== Arabidopsis thaliana SRPP Protein SEED AND ROOT HAIR PROTECTIVE PROTEIN [O81417] ==

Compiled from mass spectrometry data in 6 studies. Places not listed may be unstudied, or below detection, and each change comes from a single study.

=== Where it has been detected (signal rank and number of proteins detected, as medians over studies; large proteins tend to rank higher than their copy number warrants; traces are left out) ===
root: no. 3500 of 7600 (3 studies, 1500 to 4300)

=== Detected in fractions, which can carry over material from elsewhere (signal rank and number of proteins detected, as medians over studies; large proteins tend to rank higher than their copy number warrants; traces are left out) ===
root, plasma membrane: no. 510 of 4800 (1 study)

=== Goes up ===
seedlings of Arabidopsis thaliana Col-0 | 150 mM NaCl for 2 days vs untreated, in Col-0 | quantified only in Col-0 salt (n=3)

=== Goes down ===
Arabidopsis thaliana Col-0 plants | nitrogen starvation vs control with nitrogen | 4.5x (n=4)